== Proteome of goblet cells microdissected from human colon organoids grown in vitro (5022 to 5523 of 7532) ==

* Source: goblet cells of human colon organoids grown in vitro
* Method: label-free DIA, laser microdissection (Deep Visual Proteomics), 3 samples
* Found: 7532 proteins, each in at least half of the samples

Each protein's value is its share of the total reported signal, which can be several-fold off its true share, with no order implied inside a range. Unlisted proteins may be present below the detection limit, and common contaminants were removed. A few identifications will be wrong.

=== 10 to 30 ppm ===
AAGAB [Q6PD74]; AAK1 [Q2M2I8]; AAR2 [Q9Y312]; ACAP1 [Q15027]; ACP3 [P15309]; ACP7 [Q6ZNF0]; ADCY5 [O95622]; ADGRA3 [Q8IWK6]; ADIPOR2 [Q86V24]; ADISSP [Q9GZN8]; AFMID [Q63HM1]; AGAP1 [Q9UPQ3]; AGAP3 [Q96P47]; AJUBA [Q96IF1]; ALG8 [Q9BVK2]; AMDHD2 [Q9Y303]; AMY1B/AMY1C/AMY1A [P0DTE7]; ANAPC1 [Q9H1A4]; ANKLE2 [Q86XL3]; ANKRD30B [Q9BXX2]; ANKRD54 [Q6NXT1]; ANLN [Q9NQW6]; ANO9 [A1A5B4].
ANXA10 [Q9UJ72]; ARHGAP21 [Q5T5U3]; ARHGAP44 [Q17R89]; ARID1B [Q8NFD5]; ARMC6 [Q6NXE6]; ATAD2 [Q6PL18]; ATL1 [Q8WXF7]; ATP6V0D2 [Q8N8Y2]; ATP8A1 [Q9Y2Q0]; ATRX [P46100]; ATXN7L3B [Q96GX2]; AVEN [Q9NQS1]; B3GALT5 [Q9Y2C3]; B4GAT1 [O43505]; BACE2 [Q9Y5Z0]; BANP [Q8N9N5]; BCL2L1 [Q07817]; BCL9L [Q86UU0]; BDP1 [A6H8Y1]; BIRC2 [Q13490]; BMP2K [Q9NSY1]; BOLA1 [Q9Y3E2]; BOLA3 [Q53S33].
BORCS5 [Q969J3]; BPTF [Q12830]; BRMS1 [Q9HCU9]; BTAF1 [O14981]; BUD31 [P41223]; C17orf75 [Q9HAS0]; C1orf50 [Q9BV19]; C2CD2 [Q9Y426]; CADM4 [Q8NFZ8]; CAMK1 [Q14012]; CAMKK2 [Q96RR4]; CAPN15 [O75808]; CAPS [Q13938]; CBL [P22681]; CBLB [Q13191]; CBX8 [Q9HC52]; CC2D1B [Q5T0F9]; CCDC174 [Q6PII3]; CCDC9B [Q6ZUT6]; CCNT1 [O60563]; CCZ1B/CCZ1 [P86790]; CD276 [Q5ZPR3]; CDC16 [Q13042].
CDC27 [P30260]; CDC42EP1 [Q00587]; CDH11 [P55287]; CDHR1 [Q96JP9]; CDK5 [Q00535]; CDX1 [P47902]; CENPC [Q03188]; CEP170 [Q5SW79]; CEP43 [O95684]; CEP76 [Q8TAP6]; CES3 [Q6UWW8]; CFL2 [Q9Y281]; CGNL1 [Q0VF96]; CHD1 [O14646]; CHEK2 [O96017]; CKM [P06732]; CKS2 [P33552]; CLCN2 [P51788]; CLIC2 [O15247]; CMSS1 [Q9BQ75]; CNTRL [Q7Z7A1]; COBL [O75128]; COL3A1 [P02461].
COMMD4 [Q9H0A8]; COQ7 [Q99807]; COX6A1 [P12074]; CRACD [Q6ZU35]; CRB3 [Q9BUF7]; CRELD1 [Q96HD1]; CRYBG2 [Q8N1P7]; CRYM [Q14894]; CTH [P32929]; CTU2 [Q2VPK5]; CUTC [Q9NTM9]; CWF19L2 [Q2TBE0]; CYP4X1 [Q8N118]; CYRIA [Q9H0Q0]; DCTN5 [Q9BTE1]; DDA1 [Q9BW61]; DDX19B [Q9UMR2]; DDX60 [Q8IY21]; DHX57 [Q6P158]; DHX8 [Q14562]; DICER1 [Q9UPY3]; DIMT1 [Q9UNQ2]; DIP2A [Q14689].
DMKN [Q6E0U4]; DNAJC16 [Q9Y2G8]; DNTTIP1 [Q9H147]; DPH1 [Q9BZG8]; DTNBP1 [Q96EV8]; ECT2 [Q9H8V3]; EDEM3 [Q9BZQ6]; EFCAB6 [Q5THR3]; EIF4ENIF1 [Q9NRA8]; EMC10 [Q5UCC4]; EMC3 [Q9P0I2]; EMILIN2 [Q9BXX0]; ENGASE [Q8NFI3]; ENO3 [P13929]; EP400 [Q96L91]; ERAL1 [O75616]; ERCC5 [P28715]; ERF [P50548]; EXOSC1 [Q9Y3B2]; FAM111B [Q6SJ93]; FAM120B [Q96EK7]; FAM133B [Q5BKY9]; FAM168A [Q92567].
FAM20B [O75063]; FAM221A [A4D161]; FAM241B [Q96D05]; FAM3B [P58499]; FAM83D [Q9H4H8]; FAM83E [Q2M2I3]; FARP2 [O94887]; FASTKD1 [Q53R41]; FBRSL1 [Q9HCM7]; FBXO7 [Q9Y3I1]; FER1L6 [Q2WGJ9]; FHIP1B [Q8N612]; FHIP2B [Q86V87]; FHOD1 [Q9Y613]; FIBP [O43427]; FIG4 [Q92562]; FLYWCH2 [Q96CP2]; FMNL2 [Q96PY5]; FNBP4 [Q8N3X1]; FNTB [P49356]; FOXK2 [Q01167]; FOXP4 [Q8IVH2]; FRMD5 [Q7Z6J6].
FTSJ1 [Q9UET6]; FYTTD1 [Q96QD9]; GALNT10 [Q86SR1]; GBA1 [P04062]; GBA2 [Q9HCG7]; GCFC2 [P16383]; GGA3 [Q9NZ52]; GGACT [Q9BVM4]; GGPS1 [O95749]; GHDC [Q8N2G8]; GINS2 [Q9Y248]; GK [P32189]; GLE1 [Q53GS7]; GLYCTK [Q8IVS8]; GMEB1 [Q9Y692]; GMFG [O60234]; GMPR [P36959]; GNPTG [Q9UJJ9]; GPBP1L1 [Q9HC44]; GPC4 [O75487]; GPR89A/GPR89B [B7ZAQ6]; GPSM2 [P81274]; GRHL2 [Q6ISB3].
GRPEL2 [Q8TAA5]; GSE1 [Q14687]; GUCA2A [Q02747]; H2BC1 [Q96A08]; HAL [P42357]; HDDC3 [Q8N4P3]; HERC2 [O95714]; HIRIP3 [Q9BW71]; HMGCR [P04035]; HPF1 [Q9NWY4]; HSPBAP1 [Q96EW2]; IFT27 [Q9BW83]; IKBKG [Q9Y6K9]; IL10RB [Q08334]; IL1RN [P18510]; INIP [Q9NRY2]; INPP4B [O15327]; INTS10 [Q9NVR2]; INTS4 [Q96HW7]; INTS8 [Q75QN2]; IQSEC2 [Q5JU85]; IREB2 [P48200]; ISG20 [Q96AZ6].
ITFG1 [Q8TB96]; JAK1 [P23458]; KCNN4 [O15554]; KCNQ1 [P51787]; KCTD12 [Q96CX2]; KCTD5 [Q9NXV2]; KDM4A [O75164]; KDM5B [Q9UGL1]; KIF20A [O95235]; KIF2C [Q99661]; KIF3B [O15066]; KIFC1 [Q9BW19]; KIN [O60870]; KRI1 [Q8N9T8]; KYAT1 [Q16773]; LCN2 [P80188]; LCP1 [P13796]; LFNG [Q8NES3]; LIG4 [P49917]; LRATD1 [Q96KN4]; LRCH4 [O75427]; LRP10 [Q7Z4F1]; LRP4 [O75096].
LRRC20 [Q8TCA0]; LRRC41 [Q15345]; LRRC57 [Q8N9N7]; LTN1 [O94822]; LY75 [O60449]; MACO1 [Q8N5G2]; MALT1 [Q9UDY8]; MAN2B1 [O00754]; MANBA [O00462]; MAP1LC3B [Q9GZQ8]; MAP3K7 [O43318]; MAP4K5 [Q9Y4K4]; MAP7D1 [Q3KQU3]; MAPK8 [P45983]; MARCHF5 [Q9NX47]; MCAM [P43121]; MCEE [Q96PE7]; MCFD2 [Q8NI22]; MED16 [Q9Y2X0]; MED17 [Q9NVC6]; MED18 [Q9BUE0]; MED28 [Q9H204]; MED6 [O75586].
MED8 [Q96G25]; MELTF [P08582]; MFGE8 [Q08431]; MFSD6 [Q6ZSS7]; MGAM2 [Q2M2H8]; MGAT3 [Q09327]; Mgu [P10746]; MICOS13 [Q5XKP0]; MICU2 [Q8IYU8]; MLST8 [Q9BVC4]; MLXIP [Q9HAP2]; MMAA [Q8IVH4]; MOB3A [Q96BX8]; MORC3 [Q14149]; MPHOSPH8 [Q99549]; MRPL35 [Q9NZE8]; MSN [P26038]; MSRB2 [Q9Y3D2]; MSTO1 [Q9BUK6]; MTA3 [Q9BTC8]; MTFMT [Q96DP5]; MTG1 [Q9BT17]; MTHFS [P49914].
MTMR1 [Q13613]; MTMR12 [Q9C0I1]; MTMR6 [Q9Y217]; MYEF2 [A0A087WUT0]; MYSM1 [Q5VVJ2]; NAA16 [Q6N069]; NAA30 [Q147X3]; NAGPA [Q9UK23]; NARF [Q9UHQ1]; NBEAL1 [Q6ZS30]; NDUFAB1 [O14561]; NDUFAF7 [Q7L592]; NGEF [Q8N5V2]; NGLY1 [Q96IV0]; NIP7 [Q9Y221]; NKTR [P30414]; NMNAT1 [Q9HAN9]; NOA1 [Q8NC60]; NOSTRIN [Q8IVI9]; NRF1 [Q16656]; NSRP1 [Q9H0G5]; NUB1 [Q9Y5A7]; NUDT2 [P50583].
OMA1 [Q96E52]; ORC3 [Q9UBD5]; OSGEPL1 [Q9H4B0]; OTULIN [Q96BN8]; OXLD1 [Q5BKU9]; P2RX4 [Q99571]; P4HTM [Q9NXG6]; PACSIN3 [Q9UKS6]; PAG1 [Q9NWQ8]; PANK3 [Q9H999]; PARG [Q86W56]; PARP14 [Q460N5]; PARVB [Q9HBI1]; PBK [Q96KB5]; PCMTD1 [Q96MG8]; PCP4 [P48539]; PDK4 [Q16654]; PDLIM7 [Q9NR12]; PDSS1 [Q5T2R2]; PEX5 [P50542]; PHF14 [O94880]; PHF23 [Q9BUL5]; PHRF1 [Q9P1Y6].
PI4K2A [Q9BTU6]; PIP4K2A [P48426]; PIP4P1 [Q86T03]; PISD [Q9UG56]; PITPNM1 [O00562]; PLBD2 [Q8NHP8]; PLCB2 [Q00722]; PLEKHF1 [Q96S99]; PLK1 [P53350]; PLS3 [P13797]; PLXNA1 [Q9UIW2]; PLXNA2 [O75051]; POGZ [Q7Z3K3]; POLR1B [Q9H9Y6]; POLR1G [O15446]; POLR3E [Q9NVU0]; POM121C [A8CG34]; POMP [Q9Y244]; PPCDC [Q96CD2]; PPFIBP1 [Q86W92]; PPP1R12C [Q9BZL4]; PPP4R3B [Q5MIZ7]; PPP6R1 [Q9UPN7].
PRAP1 [Q96NZ9]; PRCC [Q92733]; PREPL [Q4J6C6]; PRODH [O43272]; PRPF39 [Q86UA1]; PRR12 [Q9ULL5]; PRUNE1 [Q86TP1]; PTDSS1 [P48651]; PTGIS [Q16647]; PTK6 [Q13882]; PTPRE [P23469]; PTPRG [P23470]; PUSL1 [Q8N0Z8]; RAB23 [Q9ULC3]; RAB32 [Q13637]; RAI14 [Q9P0K7]; RANBP10 [Q6VN20]; RAPGEF6 [Q8TEU7]; RBBP6 [Q7Z6E9]; RBM15B [Q8NDT2]; RBPMS [Q93062]; RERE [Q9P2R6]; REXO4 [Q9GZR2].
RFX1 [P22670]; RHOB [P62745]; RHOF [Q9HBH0]; RIF1 [Q5UIP0]; RIGI [O95786]; RIMOC1 [A6NDU8]; RIN1 [Q13671]; RING1 [Q06587]; RNASEH2B [Q5TBB1]; RPAP1 [Q9BWH6]; RPP25L [Q8N5L8]; RRAGA [Q7L523]; RRP7A [Q9Y3A4]; RTF2 [Q9BY42]; RTKN [Q9BST9]; SAAL1 [Q96ER3]; SAMD4B [Q5PRF9]; SDAD1 [Q9NVU7]; SDF2 [Q99470]; SDHC [Q99643]; SELENON [Q9NZV5]; SELENOT [P62341]; SEPTIN6 [Q14141].
SERPINB9 [P50453]; SGK2 [Q9HBY8]; SHFL [Q9NUL5]; SIRT2 [Q8IXJ6]; SIRT6 [Q8N6T7]; SLC12A9 [Q9BXP2]; SLC20A1 [Q8WUM9]; SLC25A15 [Q9Y619]; SLC37A4 [O43826]; SLC39A4 [Q6P5W5]; SLC44A4 [Q53GD3]; SLC4A1AP [Q9BWU0]; SLC4A7 [Q9Y6M7]; SLC50A1 [Q9BRV3]; SLC7A1 [P30825]; SMG1 [Q96Q15]; SNX25 [Q9H3E2]; SNX30 [Q5VWJ9]; SOWAHB [A6NEL2]; SPAST [Q9UBP0]; SPINK5 [Q9NQ38]; SPNS1 [Q9H2V7]; SPPL2B [Q8TCT7].
SRR [Q9GZT4]; SRXN1 [Q9BYN0]; ST3GAL4 [Q11206]; STAG1 [Q8WVM7]; STAU2 [Q9NUL3]; STEAP3 [Q658P3]; STK11IP [Q8N1F8]; STX16 [O14662]; TACSTD2 [P09758]; TAF2 [Q6P1X5]; TAF9 [Q16594]; TAPT1 [Q6NXT6]; TARBP1 [Q13395]; TASOR [Q9UK61]; TBC1D2 [Q9BYX2]; TC2N [Q8N9U0]; TCEAL4 [Q96EI5]; TDP1 [Q9NUW8]; TDRD7 [Q8NHU6]; TERF2 [Q15554]; TGFBRAP1 [Q8WUH2]; THAP11 [Q96EK4]; THTPA [Q9BU02].
THUMPD3 [Q9BV44]; TJAP1 [Q5JTD0]; TLE1 [Q04724]; TLE5 [Q08117]; TMC5 [Q6UXY8]; TMEM126B [Q8IUX1]; TMEM128 [Q5BJH2]; TMEM131 [Q92545]; TMEM135 [Q86UB9]; TMEM168 [Q9H0V1]; TMEM177 [Q53S58]; TMEM181 [Q9P2C4]; TMEM259 [Q4ZIN3]; TMEM68 [Q96MH6]; TMEM92 [Q6UXU6]; TNC [P24821]; TNFRSF11A [Q9Y6Q6]; TNS3 [Q68CZ2]; TOR1A [O14656]; TPCN1 [Q9ULQ1]; TPPP3 [Q9BW30]; TRIM24 [O15164]; TRIM5 [Q9C035].
TRIM65 [Q6PJ69]; TRIT1 [Q9H3H1]; TRMT1L [Q7Z2T5]; TRMT61A [Q96FX7]; TSC2 [P49815]; TUBGCP4 [Q9UGJ1]; TUSC2 [O75896]; UBAP1 [Q9NZ09]; UBQLN2 [Q9UHD9]; UBQLN4 [Q9NRR5]; UCKL1 [Q9NWZ5]; UHRF1 [Q96T88]; UNC13B [O14795]; UQCC4 [Q4G0I0]; USP11 [P51784]; USP13 [Q92995]; UTP11 [Q9Y3A2]; VARS2 [Q5ST30]; VGLL4 [Q14135]; VPS37B [Q9H9H4]; VPS8 [Q8N3P4]; VRK2 [Q86Y07]; VSIG2 [Q96IQ7].
WIZ [O95785]; XDH [P47989]; XRCC4 [Q13426]; XYLB [O75191]; ZBTB7B [O15156]; ZC3H7B [Q9UGR2]; ZCCHC9 [Q8N567]; ZDHHC3 [Q9NYG2]; ZDHHC5 [Q9C0B5]; ZFAND2B [Q8WV99]; ZKSCAN1 [P17029]; ZMYM4 [Q5VZL5]; ZMYND8 [Q9ULU4]; ZNF143 [P52747]; ZNF292 [O60281]; ZNF468 [Q5VIY5]; ZNF706 [Q9Y5V0]; ZNF800 [Q2TB10]; ZNHIT2 [Q9UHR6].